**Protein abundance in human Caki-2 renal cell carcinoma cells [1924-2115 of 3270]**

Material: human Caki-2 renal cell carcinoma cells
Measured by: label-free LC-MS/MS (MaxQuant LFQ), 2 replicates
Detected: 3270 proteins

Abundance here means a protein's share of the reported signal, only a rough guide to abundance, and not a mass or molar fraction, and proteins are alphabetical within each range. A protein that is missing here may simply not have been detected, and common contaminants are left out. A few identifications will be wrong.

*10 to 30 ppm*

| symbol | accession |
| --- | --- |
| ACAA1 | P09110 |
| ACOT1/ACOT2 | Q86TX2 |
| ACTR1B | P42025 |
| ADD3 | Q9UEY8 |
| AFG3L2 | Q9Y4W6 |
| ALDH16A1 | Q8IZ83 |
| AP2S1 | P53680 |
| ARF5 | P84085 |
| ARFGEF1 | Q9Y6D6 |
| ARHGAP17 | Q68EM7 |
| ARHGEF1 | Q92888 |
| ARHGEF7 | Q14155 |
| ASF1A | Q9Y294 |
| ASL | P04424 |
| ATP6V1B2/ATP6V1B1 | P21281 |
| BAIAP2 | Q9UQB8 |
| BMS1 | Q14692 |
| BROX | Q5VW32 |
| CD151 | P48509 |
| CD47 | Q08722 |
| CDK5 | Q00535 |
| CDK5RAP3 | Q96JB5 |
| CFAP20 | Q9Y6A4 |
| CLNS1A | P54105 |
| CLPX | O76031 |
| CMAS | Q8NFW8 |
| CPOX | P36551 |
| CPSF1 | Q10570 |
| CSNK1A1/CSNK1A1L | P48729 |
| CSTF2 | P33240 |
| CSTF2T | Q9H0L4 |
| CTBP1 | Q13363 |
| CYBA | P13498 |
| DAP3 | P51398 |
| DCAF1 | Q9Y4B6 |
| DCTN4 | Q9UJW0 |
| DDAH1 | O94760 |
| DDX20 | Q9UHI6 |
| DDX56 | Q9NY93 |
| DHX30 | Q7L2E3 |
| DUSP12 | Q9UNI6 |
| EIF2B2 | P49770 |
| EIF2B3 | Q9NR50 |
| EMC1 | Q8N766 |
| ENOPH1 | Q9UHY7 |
| EPN1/EPN3 | Q9Y6I3 |
| EXOSC6 | Q5RKV6 |
| FAM162A | Q96A26 |
| FAM83H | Q6ZRV2 |
| FKBP15 | Q5T1M5 |
| FN3KRP | Q9HA64 |
| FOXK1 | P85037 |
| GATAD2B | Q8WXI9 |
| GBA1 | P04062 |
| GDA | Q9Y2T3 |
| GIT1 | Q9Y2X7 |
| GLRX | P35754 |
| GMPR2 | Q9P2T1 |
| GSN/DNAI7 | P06396 |
| GTF3C1 | Q12789 |
| GTF3C5 | Q9Y5Q8 |
| GTPBP1 | O00178 |
| H1-0 | P07305 |
| H1-4 | P10412 |
| HACD3 | Q9P035 |
| HAGH | Q16775 |
| HARS2 | P49590 |
| HEXB | P07686 |
| HMBS | P08397 |
| HSD17B12 | Q53GQ0 |
| HSDL2 | Q6YN16 |
| HSPA12A | O43301 |
| IAH1 | Q2TAA2 |
| IFIT3 | O14879 |
| IGF2R | P11717 |
| ILVBL | A1L0T0 |
| ISG15 | P05161 |
| ITGA5 | P08648 |
| IVNS1ABP | Q9Y6Y0 |
| KIF23 | Q02241 |
| LETM1 | O95202 |
| LMCD1 | Q9NZU5 |
| LMF2 | Q9BU23 |
| LPP | Q93052 |
| LRBA | P50851 |
| LUZP1 | Q86V48 |
| MAP1S | Q66K74 |
| MAPK14 | Q16539 |
| MBOAT7 | Q96N66 |
| METTL1 | Q9UBP6 |
| MFAP1 | P55081 |
| MFF | Q9GZY8 |
| MLKL | Q8NB16 |
| MMUT | P22033 |
| MRC2 | Q9UBG0 |
| MRPL3 | P09001 |
| MRPL37 | Q9BZE1 |
| MRPL4 | Q9BYD3 |
| MRPL45 | Q9BRJ2 |
| MRPL53 | Q96EL3 |
| MRPS27 | Q92552 |
| MT2A/MT1G/MT1M/… | P02795 |
| MTX2 | O75431 |
| MYO18A | Q92614 |
| MYO1E/MYO1F | Q12965 |
| NCLN | Q969V3 |
| NDUFA10 | O95299 |
| NDUFS6 | O75380 |
| NDUFV2 | P19404 |
| NELFE | P18615 |
| NIT1 | Q86X76 |
| NOL11 | Q9H8H0 |
| NOP53 | Q9NZM5 |
| NT5C | Q8TCD5 |
| NT5C3A | Q9H0P0 |
| NUDT1 | P36639 |
| NUP35 | Q8NFH5 |
| NUP98 | P52948 |
| OAS3 | Q9Y6K5 |
| OXSR1 | O95747 |
| P3H2 | Q8IVL5 |
| PAK4/PAK5 | O96013 |
| PAPOLA/PAPOLB/PAPOLG | P51003 |
| PARD6B | Q9BYG5 |
| PCK2/PCK1 | Q16822 |
| PCYOX1 | Q9UHG3 |
| PIP4K2A | P48426 |
| PITPNA | Q00169 |
| PKN1 | Q16512 |
| PLEK | P08567 |
| PLPBP | O94903 |
| PPAT | Q06203 |
| PPP1R13L | Q8WUF5 |
| PPP1R2/PPP1R2B | P41236 |
| PPP3CA/PPP3CC | Q08209 |
| PPP4R1 | Q8TF05 |
| PPP6R1 | Q9UPN7 |
| PPP6R3 | Q5H9R7 |
| PRRC1 | Q96M27 |
| PTGR1 | Q14914 |
| PTRHD1 | Q6GMV3 |
| PTTG1IP | P53801 |
| PVR | P15151 |
| RAB32 | Q13637 |
| RAB34 | Q9BZG1 |
| RAB3GAP2 | Q9H2M9 |
| RAB8A | P61006 |
| RAD21/RAD21L1 | O60216 |
| RBM17 | Q96I25 |
| RBM22 | Q9NW64 |
| RBM47/RBM46 | A0AV96 |
| REEP5 | Q00765 |
| RELA | Q04206 |
| RFC3 | P40938 |
| RFFL | Q8WZ73 |
| RNF14 | Q9UBS8 |
| RNF40 | O75150 |
| RPE/RPEL1 | Q96AT9 |
| RPF2 | Q9H7B2 |
| RRAS | P10301 |
| SCAMP1 | O15126 |
| SDF2 | Q99470 |
| SEC24A | O95486 |
| SEH1L | Q96EE3 |
| SLC25A10 | Q9UBX3 |
| SLC26A2 | P50443 |
| SLC30A1 | Q9Y6M5 |
| SLC7A11 | Q9UPY5 |
| SMARCE1 | Q969G3 |
| SMG9 | Q9H0W8 |
| SNAP29 | O95721 |
| SNX17 | Q15036 |
| SPART | Q8N0X7 |
| SPTLC1 | O15269 |
| SRSF10/SRSF12 | O75494 |
| STAG2/STAG3/STAG1 | Q8N3U4 |
| SULT1C2 | O00338 |
| TCF25 | Q9BQ70 |
| TIPRL | O75663 |
| TNFAIP2 | Q03169 |
| TP53BP1 | Q12888 |
| TRIM16/TRIM16L | O95361 |
| TRIM47 | Q96LD4 |
| UBE2G2 | P60604 |
| UMPS | P11172 |
| UPP1 | Q16831 |
| VPS28 | Q9UK41 |
| WASF2 | Q9Y6W5 |
| WDHD1 | O75717 |
| ZC3H14 | Q6PJT7 |
| ZMPSTE24 | O75844 |
| ZNRD2 | O60232 |